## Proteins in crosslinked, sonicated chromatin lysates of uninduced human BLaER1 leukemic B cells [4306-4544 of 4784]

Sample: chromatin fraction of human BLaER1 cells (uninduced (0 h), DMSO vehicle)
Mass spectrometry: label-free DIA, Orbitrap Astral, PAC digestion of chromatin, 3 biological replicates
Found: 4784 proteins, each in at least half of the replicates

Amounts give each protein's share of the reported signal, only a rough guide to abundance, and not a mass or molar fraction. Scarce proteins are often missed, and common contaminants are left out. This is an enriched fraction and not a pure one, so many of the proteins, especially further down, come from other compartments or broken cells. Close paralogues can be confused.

Rank	Gene	Protein	Abundance (ppm)	Detected in	Annotated in
4306	BAP1	Ubiquitin carboxyl-terminal hydrolase BAP1	1.1	3/3	cytoplasm and nucleus
4307	MAGI1	Membrane-associated guanylate kinase, WW and PDZ domain-containing protein 1	1.1	3/3	cell junction and tight junction
4308	SYF2	Pre-mRNA-splicing factor SYF2	1.1	2/3	nucleus
4309	RYBP	RING1 and YY1-binding protein	1.1	3/3	nucleus and cytoplasm
4310	ZFAND6	AN1-type zinc finger protein 6	1.1	2/3	cytoplasm
4311	CCNC	Cyclin-C	1.1	3/3	nucleus
4312	C11orf68	UPF0696 protein C11orf68	1.1	3/3	
4313	AGO1	Protein argonaute-1	1.1	3/3	cytoplasm and p-body
4314	TTC27	Tetratricopeptide repeat protein 27	1.1	3/3	
4315	MTG1	Mitochondrial ribosome-associated GTPase 1	1.1	3/3	mitochondrion
4316	PRR14L	Protein PRR14L	1.1	2/3	
4317	TKFC	Triokinase/FMN cyclase	1.1	3/3	
4318	RCOR3	REST corepressor 3	1	3/3	nucleus
4319	NCAPD3	Condensin-2 complex subunit D3	1	3/3	nucleus
4320	ZNF592	Zinc finger protein 592	1	3/3	nucleus
4321	METTL17	Ribosome assembly protein METTL17, mitochondrial	1	3/3	mitochondrion
4322	RASA3	Ras GTPase-activating protein 3	1	3/3	cell membrane
4323	LRCH1	Leucine-rich repeat and calponin homology domain-containing protein 1	1	3/3	cytoplasm
4324	SNX17	Sorting nexin-17	1	3/3	cytoplasm and early endosome
4325	CKAP2	Cytoskeleton-associated protein 2	1	3/3	cytoplasm and cytoskeleton
4326	WDR81	WD repeat-containing protein 81	1	3/3	early endosome membrane and late endosome membrane
4327	TBC1D13	TBC1 domain family member 13	1	3/3	membrane and cytoplasm
4328	SPECC1L	Cytospin-A	1	3/3	cytoplasm and cytoskeleton
4329	OGFOD1	Prolyl 3-hydroxylase OGFOD1	1	3/3	cytoplasm and nucleus
4330	PHKA2	Phosphorylase b kinase regulatory subunit alpha, liver isoform	1	3/3	cell membrane
4331	RPUSD3	Mitochondrial mRNA pseudouridine synthase RPUSD3	1	3/3	mitochondrion
4332	DAGLB	Diacylglycerol lipase-beta	1	3/3	cell membrane
4333	R3HCC1	R3H and coiled-coil domain-containing protein 1	1	3/3	
4334	EML3	Echinoderm microtubule-associated protein-like 3	1	3/3	cytoplasm and cytoskeleton
4335	EFR3A	Protein EFR3 homolog A	1	3/3	cell membrane and cytoplasm
4336	CENPE	Centromere-associated protein E	1	3/3	chromosome and centromere
4337	TRIM38	E3 ubiquitin-protein ligase TRIM38	1	3/3	cytoplasm
4338	NCAPH2	Condensin-2 complex subunit H2	1	3/3	nucleus and chromosome
4339	MSTO1	Protein misato homolog 1	1	3/3	mitochondrion and cytoplasm
4340	NECTIN2	Nectin-2	0.99	3/3	cell membrane
4341	ZNF768	Zinc finger protein 768	0.99	3/3	nucleus and chromosome
4342	CADM4	Cell adhesion molecule 4	0.99	3/3	membrane
4343	LIN54	Protein lin-54 homolog	0.98	2/3	nucleus
4344	RIDA	2-iminobutanoate/2-iminopropanoate deaminase	0.98	3/3	cytoplasm and nucleus
4345	MED16	Mediator of RNA polymerase II transcription subunit 16	0.98	3/3	nucleus
4346	PARP4	Protein mono-ADP-ribosyltransferase PARP4	0.98	3/3	cytoplasm and nucleus
4347	ARHGAP5	Rho GTPase-activating protein 5	0.98	3/3	cytoplasm and cell membrane
4348	SBF1	Myotubularin-related protein 5	0.98	3/3	cytoplasm and perinuclear region
4349	PEA15	Astrocytic phosphoprotein PEA-15	0.98	2/3	cytoplasm
4350	OBSL1	Obscurin-like protein 1	0.97	2/3	cytoplasm and cytoskeleton
4351	MRPS21	Small ribosomal subunit protein bS21m	0.96	3/3	mitochondrion
4352	CEP97	Centrosomal protein of 97 kDa	0.96	3/3	cytoplasm and cytoskeleton
4353	GNB1L	Guanine nucleotide-binding protein subunit beta-like protein 1	0.96	2/3	cytoplasm and nucleus
4354	KDM5A	Lysine-specific demethylase 5A	0.96	3/3	nucleus and nucleolus
4355	N4BP1	NEDD4-binding protein 1	0.96	3/3	cytoplasm and cytosol
4356	MORC3	MORC family CW-type zinc finger protein 3	0.96	3/3	nucleus and nucleoplasm
4357	TSEN54	tRNA-splicing endonuclease subunit Sen54	0.95	3/3	nucleus and nucleolus
4358	SP3	Transcription factor Sp3	0.95	3/3	nucleus and pml body
4359	QRSL1	Glutamyl-tRNA(Gln) amidotransferase subunit A, mitochondrial	0.95	3/3	mitochondrion
4360	IL17RA	Interleukin-17 receptor A	0.95	2/3	cell membrane and secreted
4361	ALG3	Dol-P-Man:Man(5)GlcNAc(2)-PP-Dol alpha-1,3-mannosyltransferase	0.94	3/3	endoplasmic reticulum
4362	RNGTT	mRNA-capping enzyme	0.94	3/3	nucleus
4363	KDM3A	Lysine-specific demethylase 3A	0.94	3/3	cytoplasm and nucleus
4364	NEO1	Neogenin	0.94	3/3	cell membrane
4365	FYCO1	FYVE and coiled-coil domain-containing protein 1	0.94	2/3	cytoplasmic vesicle and autophagosome
4366	KMT2B	Histone-lysine N-methyltransferase 2B	0.93	3/3	nucleus
4367	TDP1	Tyrosyl-DNA phosphodiesterase 1	0.93	3/3	nucleus and cytoplasm
4368	PDPK1	3-phosphoinositide-dependent protein kinase 1	0.93	3/3	cytoplasm and nucleus
4369	SLC29A1	Equilibrative nucleoside transporter 1	0.93	3/3	basolateral cell membrane and apical cell membrane
4370	TCF4	Transcription factor 4	0.93	3/3	nucleus
4371	VGLL4	Transcription cofactor vestigial-like protein 4	0.93	3/3	nucleus
4372	ATAD1	Outer mitochondrial transmembrane helix translocase	0.93	3/3	mitochondrion and peroxisome
4373	AK1	Adenylate kinase isoenzyme 1	0.93	2/3	cytoplasm
4374	ECSIT	Evolutionarily conserved signaling intermediate in Toll pathway, mitochondrial	0.92	3/3	cytoplasm and nucleus
4375	BORCS6	BLOC-1-related complex subunit 6	0.92	2/3	lysosome
4376	SCFD2	Sec1 family domain-containing protein 2	0.92	2/3	
4377	SAR1B	Small COPII coat GTPase SAR1B	0.91	3/3	endoplasmic reticulum and Golgi
4378	SSH2	Protein phosphatase Slingshot homolog 2	0.91	3/3	cytoplasm and cytoskeleton
4379	PXN	Paxillin	0.91	3/3	cytoplasm and cytoskeleton
4380	CAMK2G	Calcium/calmodulin-dependent protein kinase type II subunit gamma	0.91	2/3	sarcoplasmic reticulum membrane
4381	FAM120B	Constitutive coactivator of peroxisome proliferator-activated receptor gamma	0.91	3/3	nucleus
4382	MAN2A1	Alpha-mannosidase 2	0.91	3/3	Golgi
4383	CALCOCO2	Calcium-binding and coiled-coil domain-containing protein 2	0.9	3/3	cytoplasm and perinuclear region
4384	TXNL4A	Thioredoxin-like protein 4A	0.9	2/3	nucleus
4385	NOC3L	Nucleolar complex protein 3 homolog	0.9	3/3	nucleus and nucleolus
4386	PEX11B	Peroxisomal membrane protein 11B	0.9	3/3	peroxisome
4387	MYO1G	Unconventional myosin-Ig	0.9	2/3	cell membrane and cell projection
4388	BRMS1	Breast cancer metastasis-suppressor 1	0.89	3/3	nucleus and cytoplasm
4389	RXRA	Retinoic acid receptor RXR-alpha	0.88	2/3	nucleus and cytoplasm
4390	AKAP11	A-kinase anchor protein 11	0.88	3/3	cytoplasm and cytoskeleton
4391	UBAP1	Ubiquitin-associated protein 1	0.88	2/3	cytoplasm and cytosol
4392	HVCN1	Voltage-gated hydrogen channel 1	0.88	3/3	cell membrane and apical cell membrane
4393	PARG	Poly(ADP-ribose) glycohydrolase	0.87	3/3	nucleus and cytoplasm
4394	TMEM126B	Complex I assembly factor TMEM126B, mitochondrial	0.87	3/3	mitochondrion
4395	NFYB	Nuclear transcription factor Y subunit beta	0.87	3/3	nucleus
4396	KDSR	3-ketodihydrosphingosine reductase	0.87	2/3	endoplasmic reticulum
4397	CENPC	Centromere protein C	0.87	3/3	nucleus and chromosome
4398	ATP8A1	Phospholipid-transporting ATPase IA	0.87	2/3	cytoplasmic vesicle and secretory vesicle
4399	NCK2	Cytoplasmic protein NCK2	0.87	3/3	cytoplasm and endoplasmic reticulum
4400	BRAP	BRCA1-associated protein	0.87	3/3	cytoplasm
4401	JAK1	Tyrosine-protein kinase JAK1	0.87	3/3	endomembrane system
4402	USP16	Ubiquitin carboxyl-terminal hydrolase 16	0.86	3/3	nucleus and cytoplasm
4403	ACTR1B	Beta-centractin	0.86	3/3	cytoplasm and cytoskeleton
4404	ANAPC4	Anaphase-promoting complex subunit 4	0.86	3/3	nucleus
4405	MTMR2	Phosphatidylinositol-3,5-bisphosphate 3-phosphatase MTMR2	0.86	3/3	cytoplasm and early endosome membrane
4406	PWWP3A	PWWP domain-containing DNA repair factor 3A	0.86	2/3	nucleus
4407	GSE1	Genetic suppressor element 1	0.85	3/3	
4408	INO80C	INO80 complex subunit C	0.85	3/3	nucleus
4409	ESS2	Splicing factor ESS-2 homolog	0.85	3/3	nucleus
4410	MCL1	Induced myeloid leukemia cell differentiation protein Mcl-1	0.85	3/3	membrane and cytoplasm
4411	PTPRG	Receptor-type tyrosine-protein phosphatase gamma	0.85	3/3	membrane
4412	KNSTRN	Small kinetochore-associated protein	0.85	3/3	nucleus and chromosome
4413	MEX3B	RNA-binding protein MEX3B	0.85	3/3	nucleus and cytoplasm
4414	NR2C2	Nuclear receptor subfamily 2 group C member 2	0.85	3/3	nucleus
4415	TNIP1	TNFAIP3-interacting protein 1	0.85	2/3	cytoplasm and nucleus
4416	ATAT1	Alpha-tubulin N-acetyltransferase 1	0.84	3/3	cytoplasm and membrane
4417	MTCH1	Mitochondrial carrier homolog 1	0.84	3/3	mitochondrion
4418	NAA16	N-alpha-acetyltransferase 16, NatA auxiliary subunit	0.84	3/3	
4419	CXXC1	CXXC-type zinc finger protein 1	0.84	3/3	nucleus
4420	CDC7	Cell division cycle 7-related protein kinase	0.84	2/3	nucleus
4421	FHIP2A	FHF complex subunit HOOK interacting protein 2A	0.84	3/3	
4422	THADA	tRNA (32-2'-O)-methyltransferase regulator THADA	0.84	2/3	
4423	MYL6B	Myosin light chain 6B	0.84	3/3	
4424	AIDA	Axin interactor, dorsalization-associated protein	0.83	2/3	
4425	IRAK4	Interleukin-1 receptor-associated kinase 4	0.83	3/3	cytoplasm
4426	KLF13	Krueppel-like factor 13	0.83	3/3	nucleus
4427	ANAPC10	Anaphase-promoting complex subunit 10	0.83	2/3	
4428	CSNK1G3	Casein kinase I isoform gamma-3	0.83	2/3	cytoplasm
4429	SRA1	Steroid receptor RNA activator 1	0.83	3/3	nucleus and cytoplasm
4430	FBXO5	F-box only protein 5	0.83	2/3	nucleus and cytoplasm
4431	RPTOR	Regulatory-associated protein of mTOR	0.82	3/3	lysosome and cytoplasm
4432	DIPK2A	Divergent protein kinase domain 2A	0.82	3/3	cytoplasmic vesicle and copi-coated vesicle
4433	VPS45	Vacuolar protein sorting-associated protein 45	0.82	3/3	Golgi and endosome membrane
4434	KDM5B	Lysine-specific demethylase 5B	0.82	3/3	nucleus
4435	CC2D1B	Coiled-coil and C2 domain-containing protein 1B	0.81	3/3	nucleus
4436	LCLAT1	Lysocardiolipin acyltransferase 1	0.81	3/3	endoplasmic reticulum
4437	NEDD1	Protein NEDD1	0.81	3/3	cytoplasm and cytoskeleton
4438	SLU7	Pre-mRNA-splicing factor SLU7	0.81	3/3	nucleus and cytoplasm
4439	KLC4	Kinesin light chain 4	0.81	3/3	cytoplasm and cytoskeleton
4440	RPAP1	RNA polymerase II-associated protein 1	0.81	3/3	nucleus
4441	ELF2	ETS-related transcription factor Elf-2	0.8	3/3	nucleus
4442	HSD17B7	3-keto-steroid reductase/17-beta-hydroxysteroid dehydrogenase 7	0.8	3/3	endoplasmic reticulum
4443	SRFBP1	Serum response factor-binding protein 1	0.8	2/3	cytoplasm and perinuclear region
4444	TTC5	Tetratricopeptide repeat protein 5	0.8	3/3	nucleus and cytoplasm
4445	MTF2	Metal-response element-binding transcription factor 2	0.8	3/3	nucleus
4446	ACBD5	Acyl-CoA-binding domain-containing protein 5	0.8	2/3	peroxisome
4447	HDAC4	Histone deacetylase 4	0.8	2/3	nucleus and cytoplasm
4448	AGAP3	Arf-GAP with GTPase, ANK repeat and PH domain-containing protein 3	0.8	3/3	cytoplasm
4449	DHX33	ATP-dependent RNA helicase DHX33	0.79	3/3	nucleus and nucleolus
4450	HERC5	E3 ISG15--protein ligase HERC5	0.79	3/3	cytoplasm and perinuclear region
4451	ZNF451	E3 SUMO-protein ligase ZNF451	0.78	3/3	nucleus and pml body
4452	FBXO30	F-box only protein 30	0.78	2/3	
4453	STXBP5	Syntaxin-binding protein 5	0.78	3/3	cytoplasm and cell membrane
4454	FRMD8	FERM domain-containing protein 8	0.78	3/3	cytoplasm and cytosol
4455	TTC7A	Tetratricopeptide repeat protein 7A	0.78	2/3	cytoplasm and cell membrane
4456	MED21	Mediator of RNA polymerase II transcription subunit 21	0.78	2/3	nucleus
4457	BLVRA	Biliverdin reductase A	0.77	3/3	cytoplasm and cytosol
4458	SAMD9	Sterile alpha motif domain-containing protein 9	0.77	3/3	cytoplasm
4459	ICAM2	Intercellular adhesion molecule 2	0.77	2/3	membrane and cell projection
4460	AMMECR1	Nuclear protein AMMECR1	0.77	3/3	nucleus
4461	FBXL19	F-box/LRR-repeat protein 19	0.76	2/3	cytoplasm and nucleus
4462	RAPGEF6	Rap guanine nucleotide exchange factor 6	0.76	3/3	cytoplasm and cell membrane
4463	TUBGCP5	Gamma-tubulin complex component 5	0.76	2/3	cytoplasm and cytoskeleton
4464	HPSE	Heparanase	0.75	3/3	lysosome and secreted
4465	MAPKAPK3	MAP kinase-activated protein kinase 3	0.74	3/3	nucleus and cytoplasm
4466	TLK1	Serine/threonine-protein kinase tousled-like 1	0.74	3/3	nucleus
4467	ELL	RNA polymerase II elongation factor ELL	0.74	2/3	nucleus and cajal body
4468	QSER1	Glutamine and serine-rich protein 1	0.73	3/3	chromosome
4469	HIKESHI	Protein Hikeshi	0.73	3/3	cytoplasm and cytosol
4470	CEP41	Centrosomal protein of 41 kDa	0.73	3/3	cytoplasm and cytoskeleton
4471	SPAG5	Sperm-associated antigen 5	0.73	3/3	cytoplasm and cytoskeleton
4472	SIKE1	Suppressor of IKBKE 1	0.73	2/3	cytoplasm
4473	SPI1	Transcription factor PU.1	0.73	3/3	nucleus
4474	PDZD11	PDZ domain-containing protein 11	0.72	3/3	secreted and cytoplasm
4475	SMAD2	Mothers against decapentaplegic homolog 2	0.72	3/3	cytoplasm and nucleus
4476	BRCA1	Breast cancer type 1 susceptibility protein	0.72	3/3	nucleus and chromosome
4477	AFTPH	Aftiphilin	0.72	2/3	cytoplasm and perinuclear region
4478	RCOR2	REST corepressor 2	0.72	2/3	nucleus
4479	TAP1	Antigen peptide transporter 1	0.72	3/3	endoplasmic reticulum
4480	ALG5	Dolichyl-phosphate beta-glucosyltransferase	0.72	3/3	endoplasmic reticulum
4481	MAD2L1BP	MAD2L1-binding protein	0.71	3/3	nucleus and cytoplasm
4482	DPH2	2-(3-amino-3-carboxypropyl)histidine synthase subunit 2	0.71	2/3	
4483	BORCS5	BLOC-1-related complex subunit 5	0.71	3/3	lysosome
4484	KLHDC4	Kelch domain-containing protein 4	0.71	3/3	
4485	MGAT2	Alpha-1,6-mannosyl-glycoprotein 2-beta-N-acetylglucosaminyltransferase	0.71	3/3	Golgi
4486	BRPF1	Peregrin	0.71	3/3	nucleus and chromosome
4487	WDR47	WD repeat-containing protein 47	0.71	3/3	cytoplasm and cytoskeleton
4488	SIRT2	NAD-dependent protein deacetylase sirtuin-2	0.7	3/3	nucleus and cytoplasm
4489	ABT1	Activator of basal transcription 1	0.7	3/3	nucleus and nucleolus
4490	NT5DC1	5'-nucleotidase domain-containing protein 1	0.7	3/3	
4491	AP5Z1	AP-5 complex subunit zeta-1	0.69	2/3	cytoplasm and nucleus
4492	DGKI	Diacylglycerol kinase iota	0.69	2/3	cell projection and axon
4493	PPT1	Palmitoyl-protein thioesterase 1	0.69	3/3	lysosome and secreted
4494	GRN	Progranulin	0.69	2/3	secreted and lysosome
4495	WDR41	WD repeat-containing protein 41	0.69	2/3	cytoplasm
4496	BOD1	Biorientation of chromosomes in cell division protein 1	0.68	2/3	cytoplasm and cytoskeleton
4497	ABCD1	ATP-binding cassette sub-family D member 1	0.68	2/3	peroxisome and mitochondrion
4498	CHAC2	Glutathione-specific gamma-glutamylcyclotransferase 2	0.68	3/3	cytoplasm and cytosol
4499	FOXRED1	FAD-dependent oxidoreductase domain-containing protein 1	0.68	3/3	mitochondrion
4500	XPO6	Exportin-6	0.68	3/3	nucleus and cytoplasm
4501	DOCK8	Dedicator of cytokinesis protein 8	0.68	3/3	cytoplasm and cell membrane
4502	XPC	DNA repair protein complementing XP-C cells	0.67	3/3	nucleus and chromosome
4503	ORC6	Origin recognition complex subunit 6	0.67	3/3	nucleus
4504	MGA	MAX gene-associated protein	0.67	3/3	nucleus
4505	CHUK	Inhibitor of nuclear factor kappa-B kinase subunit alpha	0.67	3/3	cytoplasm and nucleus
4506	EMC4	ER membrane protein complex subunit 4	0.67	3/3	endoplasmic reticulum
4507	DECR2	Peroxisomal 2,4-dienoyl-CoA reductase [(3E)-enoyl-CoA-producing]	0.67	3/3	peroxisome
4508	USP32	Ubiquitin carboxyl-terminal hydrolase 32	0.67	2/3	Golgi
4509	RBMX2	RNA-binding motif protein, X-linked 2	0.67	3/3	nucleus
4510	WNK2	Serine/threonine-protein kinase WNK2	0.66	3/3	cytoplasm and cell membrane
4511	CHURC1	Protein Churchill	0.66	3/3	
4512	USP28	Ubiquitin carboxyl-terminal hydrolase 28	0.66	3/3	nucleus and nucleoplasm
4513	LPIN1	Phosphatidate phosphatase LPIN1	0.66	3/3	cytoplasm and cytosol
4514	PIGU	GPI-anchor transamidase component PIGU	0.66	3/3	endoplasmic reticulum
4515	BCKDK	Branched-chain alpha-ketoacid dehydrogenase kinase	0.66	3/3	mitochondrion
4516	GTSE1	G2 and S phase-expressed protein 1	0.65	3/3	cytoplasm and cytoskeleton
4517	RFXAP	Regulatory factor X-associated protein	0.65	3/3	nucleus
4518	PARP16	Protein mono-ADP-ribosyltransferase PARP16	0.65	3/3	endoplasmic reticulum
4519	PHACTR4	Phosphatase and actin regulator 4	0.65	3/3	cytoplasm and cell projection
4520	ANKZF1	tRNA endonuclease ANKZF1	0.65	3/3	cytoplasm
4521	PIGK	GPI-anchor transamidase	0.64	3/3	endoplasmic reticulum
4522	ECM1	Extracellular matrix protein 1	0.64	2/3	secreted and extracellular space
4523	SLC35B2	Adenosine 3'-phospho 5'-phosphosulfate transporter 1	0.64	3/3	Golgi
4524	STX3	Syntaxin-3	0.64	2/3	apical cell membrane and nucleus
4525	HSDL1	Inactive hydroxysteroid dehydrogenase-like protein 1	0.64	3/3	mitochondrion
4526	RASSF2	Ras association domain-containing protein 2	0.64	3/3	nucleus and cytoplasm
4527	FSD1L	FSD1-like protein	0.64	2/3	
4528	RPS6KA4	Ribosomal protein S6 kinase alpha-4	0.64	3/3	nucleus
4529	CRYZL1	Quinone oxidoreductase-like protein 1	0.64	3/3	early endosome
4530	TIMMDC1	Complex I assembly factor TIMMDC1, mitochondrial	0.63	3/3	mitochondrion
4531	EIF2AK3	Eukaryotic translation initiation factor 2-alpha kinase 3	0.63	3/3	endoplasmic reticulum
4532	TAF3	Transcription initiation factor TFIID subunit 3	0.63	3/3	nucleus
4533	BEND3	BEN domain-containing protein 3	0.63	3/3	nucleus and nucleolus
4534	PKN2	Serine/threonine-protein kinase N2	0.63	3/3	cytoplasm and nucleus
4535	PFKFB3	6-phosphofructo-2-kinase/fructose-2,6-bisphosphatase 3	0.62	2/3	
4536	FEM1B	Protein fem-1 homolog B	0.62	3/3	cytoplasm and nucleus
4537	WDR13	WD repeat-containing protein 13	0.62	3/3	nucleus
4538	FBXO38	F-box only protein 38	0.61	3/3	cytoplasm and cytosol
4539	SURF4	Surfeit locus protein 4	0.61	2/3	endoplasmic reticulum and Golgi
4540	CD72	B-cell differentiation antigen CD72	0.61	2/3	membrane
4541	TRAFD1	TRAF-type zinc finger domain-containing protein 1	0.61	3/3	
4542	PBX2	Pre-B-cell leukemia transcription factor 2	0.61	3/3	nucleus
4543	KDM4A	Lysine-specific demethylase 4A	0.6	3/3	nucleus
4544	MAPK13	Mitogen-activated protein kinase 13	0.6	3/3	